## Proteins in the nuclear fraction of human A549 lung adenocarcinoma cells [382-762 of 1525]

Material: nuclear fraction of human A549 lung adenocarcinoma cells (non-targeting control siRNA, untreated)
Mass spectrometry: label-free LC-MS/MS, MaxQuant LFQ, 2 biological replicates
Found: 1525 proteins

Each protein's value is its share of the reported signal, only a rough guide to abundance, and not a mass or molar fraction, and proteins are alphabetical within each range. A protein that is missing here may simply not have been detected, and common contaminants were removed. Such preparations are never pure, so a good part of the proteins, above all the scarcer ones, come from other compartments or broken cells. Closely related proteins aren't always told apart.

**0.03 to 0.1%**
gene name	usual location
SUB1	nucleus

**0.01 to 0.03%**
gene	usual location
ABCC1	cell membrane and basolateral cell membrane
ABCC2	apical cell membrane
ABCD3	peroxisome
ABLIM1	cytoplasm and cytoskeleton
ACTR2	cytoplasm and cytoskeleton
ACTR3/ACTR3B/ACTR3C	cytoplasm and cytoskeleton
AIFM1	mitochondrion and cytoplasm
AKR1B10	lysosome and secreted
AKR1C1/AKR1C4	cytoplasm and cytosol
AKR1C2	cytoplasm and cytosol
ALDH1A1/ALDH1A2/ALDH1A3	cytoplasm and cytosol
ALDH3B1/ALDH3B2	cell membrane
AP2A1	cell membrane and membrane
AP2B1	cell membrane and membrane
AP2M1	cell membrane and membrane
AP2S1	cell membrane and membrane
API5	nucleus and cytoplasm
ARGLU1	nucleus and chromosome
ARPC1B	cytoplasm and cytoskeleton
ARPC3	cytoplasm and cytoskeleton
ARPC4	cytoplasm and cytoskeleton
ARPC5	cytoplasm and cytoskeleton
ATAD3A/ATAD3C	mitochondrion
ATP5F1B	mitochondrion
ATP6V0A1	cytoplasmic vesicle and clathrin-coated vesicle membrane
ATP6V0D1	membrane and lysosome
ATP6V1B2/ATP6V1B1	apical cell membrane and melanosome
ATRX	nucleus and chromosome
BACC1	nucleus
BAG2	
BAX	mitochondrion and cytoplasm
BCAS2	nucleus and nucleolus
BOD1L1	chromosome
BOP1	nucleus and nucleolus
BRIX1	nucleus and nucleolus
BSG	melanosome and cell membrane
BTF3	cytoplasm and nucleus
BUB3	nucleus and chromosome
CAPZA2	
CAPZB	cytoplasm and cytoskeleton
CAVIN2	cytoplasm and cytosol
CCAR1	cytoplasm and perinuclear region
CCAR2	nucleus and cytoplasm
CCDC86	nucleus and chromosome
CD2BP2	cytoplasm and nucleus
CDC5L	nucleus and cytoplasm
CELF1/CELF2	nucleus and cytoplasm
CENPV	chromosome and centromere
CETN2/CETN1	cytoplasm and cytoskeleton
CHD4	nucleus and cytoplasm
CHTOP	nucleus and nucleolus
CLTB	cytoplasmic vesicle membrane and membrane
CNTN1	cell membrane
COX7A2L	mitochondrion
COX7C	mitochondrion
CPSF2	nucleus
CPSF3	nucleus
CPSF6	nucleus and nucleoplasm
CREB1/CREM	nucleus
CSTF1	nucleus
CSTF2	nucleus
CTNNA1/CTNNA3	cytoplasm and cytoskeleton
CTNNBL1	nucleus and cytoplasm
CTNND1	cell junction and adherens junction
CTTN	cytoplasm and cytoskeleton
CWC15	nucleus
DARS1	cytoplasm and cytosol
DAZAP1	cytoplasm and nucleus
DDB1	cytoplasm and nucleus
DDX1	nucleus and cytoplasm
DDX18	nucleus and nucleolus
DDX23	nucleus and chromosome
DDX27	nucleus and nucleolus
DDX47	nucleus and nucleolus
DDX6	cytoplasm and p-body
DECR1	mitochondrion
DKC1	nucleus and nucleolus
DPY30	nucleus and Golgi
DRG1	nucleus and cytoplasm
DSG2	cell membrane and cell junction
DSP	cell junction and desmosome
EBNA1BP2	nucleus and nucleolus
EDF1	cytoplasm and nucleus
EEF1E1	cytoplasm and cytosol
EIF1/EIF1B	cytoplasm
EIF2S1	cytoplasm and stress granule
EIF2S2	cytoplasm and cytosol
EIF2S3/EIF2S3B	cytoplasm and cytosol
EIF3A	cytoplasm
EIF3B	cytoplasm and stress granule
EIF3C/EIF3CL	cytoplasm
EIF3D	cytoplasm
EIF3E	cytoplasm and nucleus
EIF3G	cytoplasm and nucleus
EIF3H	cytoplasm
EIF3K	nucleus and cytoplasm
EIF3L	cytoplasm
EIF3M	cytoplasm
EIF4G1/EIF4G3/C7orf57	cytoplasm and nucleus
EIF5B	cytoplasm
EMD	nucleus
EMG1	nucleus and nucleolus
ENY2	nucleus and nucleoplasm
EPRS1	cytoplasm and cytosol
ERLIN2	endoplasmic reticulum
ETF1	cytoplasm
EXOSC10	cytoplasm and nucleus
EXOSC4	cytoplasm and nucleus
EXOSC7	nucleus and nucleolus
EXOSC9	cytoplasm and nucleus
FAM98A	
FARSA	cytoplasm
FARSB	cytoplasm
FIP1L1	nucleus
FLOT1	cell membrane and endosome
FMNL1	cytoplasm and cell membrane
FTSJ3	nucleus and nucleolus
FUBP1	nucleus
FXR1	cytoplasm and cytoplasmic ribonucleoprotein granule
FXR2	cytoplasm and cytoplasmic ribonucleoprotein granule
G3BP2	cytoplasm and stress granule
GLG1	Golgi and cytoplasm
GNAI1	nucleus and cytoplasm
GNAI3/GNAT1/GNAT2/…	cytoplasm and cell membrane
GNAS/GNAL	cell membrane
GNL3	nucleus and nucleolus
GRN	secreted and lysosome
GTF2I/GTF2IRD2/GTF2IRD2B	cytoplasm and nucleus
GTPBP4	nucleus and nucleolus
H1-0	nucleus and chromosome
H1-5	nucleus and chromosome
HACD3	endoplasmic reticulum
HADHA	mitochondrion
HADHB	mitochondrion and endoplasmic reticulum
HCFC1	cytoplasm and nucleus
HDAC2	nucleus and cytoplasm
HKDC1	cytoplasm and mitochondrion
HMG20A	nucleus
HMGN1	nucleus and cytoplasm
HSP90AA1/HSP90AA2P/HSP90AA5P/…	nucleus and cytoplasm
HSPA9	mitochondrion and nucleus
HTATSF1	nucleus and chromosome
IGF2BP3	nucleus and cytoplasm
IK	nucleus and nucleoplasm
INTS7	nucleus and chromosome
KARS1	cytoplasm and cytosol
KHSRP	nucleus and cytoplasm
KPNA2	cytoplasm and nucleus
LACTB	mitochondrion
LAMTOR5	lysosome and cytoplasm
LBR	nucleus and endoplasmic reticulum
LMO7	
LSM2	nucleus
LSM3	nucleus
LSM4	nucleus
LSM7/CASKIN2	nucleus
LUC7L3	nucleus
MAK16	nucleus and nucleolus
MAP1B	cytoplasm and cytoskeleton
MAP4	cytoplasm and cytoskeleton
MAP7/MAP7D1	cytoplasm and perinuclear region
MBNL1/MBNL3/MBNL2	nucleus and cytoplasm
MCM2	nucleus and chromosome
MCM3	nucleus and chromosome
MCM4/MCM8	nucleus and chromosome
MCM5	nucleus and chromosome
MCM6	nucleus and chromosome
MCM7	nucleus and chromosome
MCU	mitochondrion
METAP1	cytoplasm
MFAP1	nucleus
MGST1	endoplasmic reticulum and mitochondrion
MPRIP	cytoplasm and cytoskeleton
MRPL12	mitochondrion
MRTO4	nucleus and nucleolus
MTCH2	mitochondrion
MTREX	nucleus and nucleoplasm
MTX2	mitochondrion
MUC13	cell membrane and apical cell membrane
MUC5AC	secreted
MUC5B/MUC2	secreted
MYBBP1A	cytoplasm and nucleus
MYEF2	nucleus
MYH10	cell projection and lamellipodium
MYO18A	Golgi and cytoplasm
MYOF	cell membrane and nucleus
NAT10	nucleus and nucleolus
NCOA5	nucleus
NDUFA10	mitochondrion
NDUFA12	mitochondrion
NDUFA2	mitochondrion
NDUFA6	mitochondrion
NDUFA7	mitochondrion
NDUFA9	mitochondrion
NDUFAB1	mitochondrion
NDUFB1	mitochondrion
NDUFB4	mitochondrion
NDUFB5	mitochondrion
NDUFB8	mitochondrion
NDUFB9	mitochondrion
NDUFS2	mitochondrion
NDUFS4	mitochondrion
NDUFS5	mitochondrion
NDUFS7	mitochondrion
NDUFV1	mitochondrion
NHP2	nucleus and nucleolus
NIP7	nucleus and nucleolus
NOC2L	nucleus and nucleoplasm
NOL11	nucleus and nucleolus
NOL6	nucleus and nucleolus
NOP10	nucleus and nucleolus
NOP16	nucleus and nucleolus
NOP2	nucleus and nucleolus
NOP56	nucleus and nucleolus
NOP58	nucleus and nucleolus
NUDT21	nucleus and cytoplasm
NUFIP2	nucleus and cytoplasm
NUP107	nucleus and nuclear pore complex
NUP133	nucleus and nuclear pore complex
NUP153	nucleus and nuclear pore complex
NUP155	nucleus and nuclear pore complex
NUP160	nucleus and nuclear pore complex
NUP210	nucleus and nuclear pore complex
NUP35	nucleus and nuclear pore complex
NUP43	chromosome and centromere
NUP54	nucleus and nuclear pore complex
NUP62	nucleus and nuclear pore complex
NUP93	nucleus and nuclear pore complex
NUP98	nucleus and nuclear pore complex
OCIAD1	endosome
OCIAD2	endosome and mitochondrion
PABPC4/PABPC4L	cytoplasm
PAF1	nucleus
PCM1	cytoplasm and cytoskeleton
PCNA	nucleus
PDCD6	endoplasmic reticulum and cytoplasmic vesicle
PDLIM7	cytoplasm and cytoskeleton
PELP1	nucleus and nucleolus
PES1	nucleus and nucleolus
PGAM5	mitochondrion
PHB2	mitochondrion and cytoplasm
PHF5A	nucleus
PHF6	nucleus and nucleolus
PLS1/LCP1	cytoplasm and cell projection
POLR1C	nucleus and nucleolus
POLR2E	nucleus and nucleolus
POLR2H	nucleus and nucleolus
PPIH	nucleus and cytoplasm
PPIL1	nucleus
PPP1CB	cytoplasm and nucleus
PPP1R12A	cytoplasm and cytoskeleton
PPP2CA/PPP2CB/PPP4C	cytoplasm and nucleus
PPP2R1A/PPP2R1B	cytoplasm and nucleus
PRMT1/PRMT8	nucleus and nucleoplasm
PRNP	cell membrane and Golgi
PRPF4	nucleus
PRPF6	nucleus and nucleoplasm
PSMA5	cytoplasm and nucleus
PTBP3	
PUM3	nucleus and nucleolus
RAB10	cytoplasmic vesicle membrane and Golgi
RAB1A/RAB15	Golgi and endoplasmic reticulum
RAB35/RAB30	cell membrane and membrane
RAB39A/RAB6A/RAB6B	cell membrane and cytoplasmic vesicle
RAD21/RAD21L1	nucleus and chromosome
RAE1	cytoplasm and nucleus
RAI14	cytoplasm and cytoskeleton
RALA	cell membrane and cleavage furrow
RANBP2	nucleus and nuclear pore complex
RANGAP1	cytoplasm and nucleus
RAP1B/RAP1BL/RAB3D	cell membrane and cytoplasm
RARS1	cytoplasm and cytosol
RBM10	nucleus
RBM17	nucleus
RBM25	nucleus and cytoplasm
RBM28	nucleus and nucleolus
RBM4	nucleus and nucleolus
RBM42	nucleus and cytoplasm
RBM47/RBM46/A1CF	nucleus and cytoplasm
RBM8A	nucleus and cytoplasm
RECQL	nucleus
RING1	nucleus
RPF2	nucleus and nucleolus
RPL7L1	
RPP30	nucleus and nucleolus
RPS27	cytoplasm and nucleus
RRAS	cell membrane
RRP12	nucleus and nucleolus
RRP15	
RRP8	nucleus and nucleolus
RRS1	nucleus and nucleolus
RSL24D1	nucleus and nucleolus
RTRAF	nucleus and cytoplasm
SAFB2	cytoplasm and nucleus
SAMM50	mitochondrion and cytoplasm
SAP18	nucleus and cytoplasm
SART1	nucleus
SEC13	cytoplasmic vesicle and copii-coated vesicle membrane
SEC61B	endoplasmic reticulum
SEH1L	chromosome and centromere
SENP3	nucleus and nucleolus
SEPTIN11	cytoplasm and cytoskeleton
SEPTIN7/SEPTIN14	cytoplasm and chromosome
SF1	nucleus
SF3A2	nucleus
SF3B4	nucleus
SF3B5	nucleus
SF3B6	nucleus
SKIC2	nucleus and cytoplasm
SKIC8	nucleus and cytoplasm
SKP1	
SLC12A2/SLC12A1	basolateral cell membrane
SLC25A13	mitochondrion
SLC3A2	apical cell membrane and cell membrane
SLTM	nucleus
SMARCA5	nucleus and chromosome
SMARCC2	nucleus
SMARCE1	nucleus
SMC5	nucleus and chromosome
SMU1	cytoplasm and nucleus
SNRNP40	nucleus
SON	nucleus
SQSTM1	cytoplasmic vesicle and autophagosome
SREK1	nucleus
SRRM1	nucleus
SRRT	nucleus and nucleoplasm
SRSF4	nucleus
SSR1	endoplasmic reticulum
STRBP	cytoplasm
STT3A	endoplasmic reticulum
SUPT16H	nucleus and chromosome
SYNPO	cytoplasm and cytoskeleton
TBL2	
TCERG1/TCERG1L	nucleus
TCOF1	nucleus and nucleolus
TERF2IP	nucleus and cytoplasm
TFAM	mitochondrion
THOC2	nucleus and cytoplasm
THOC6	nucleus
TIAL1	nucleus and cytoplasm
TIMM13	mitochondrion
TMCO1	endoplasmic reticulum and Golgi
TMED10	endoplasmic reticulum and Golgi
TOMM5	mitochondrion
TOMM6	mitochondrion
TOP2A	cytoplasm and nucleus
TOP2B	nucleus and nucleolus
TOX4/TOX3/TOX2/…	nucleus and chromosome
TP53BP1	nucleus and chromosome
TRAM1	endoplasmic reticulum
TUBB4B	cytoplasm and cytoskeleton
U2SURP	nucleus
UBTF	nucleus and nucleolus
UPF1	cytoplasm and p-body
UQCR10	mitochondrion
UQCRQ	mitochondrion
USP10	cytoplasm and nucleus
UTP15	nucleus and nucleolus
UTP18	nucleus and nucleolus
UTP4	nucleus and nucleolus
VAPA	endoplasmic reticulum and cell membrane
VASP	cytoplasm and cytoskeleton
WDR1	cytoplasm and cytoskeleton
WDR12	nucleus and nucleolus
WDR18	nucleus and nucleolus
WDR43	nucleus and nucleolus
WDR82	nucleus and chromosome
WTAP	nucleus and nucleoplasm
XPO1	cytoplasm and nucleus
XRN2	nucleus and nucleolus
YBX3/YBX2	cytoplasm and nucleus
YLPM1	nucleus
YWHAG	cytoplasm and cytosol
YWHAZ	cytoplasm and melanosome
ZC3H15	cytoplasm and nucleus
ZC3H18	nucleus
ZNF185	cytoplasm and cytoskeleton
ZNF207	nucleus and chromosome
ZNF326	nucleus
ZNF687	cytoplasm and nucleus